## ribulose 5-phosphate isomerase (TGGT1_239310) in Toxoplasma gondii

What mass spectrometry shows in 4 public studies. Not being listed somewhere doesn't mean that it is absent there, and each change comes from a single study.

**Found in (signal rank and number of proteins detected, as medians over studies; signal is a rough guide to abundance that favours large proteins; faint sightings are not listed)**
- tachyzoites — rank 1100 of 4400 (3 studies, 940 to 1600)
- cultured cells — rank 1200 of 2600 (1 study)

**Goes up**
- iron depletion (deferoxamine) vs control — Toxoplasma gondii GT1 tachyzoites purified from infected human foreskin fibroblast cultures — 1.5-fold (n=3)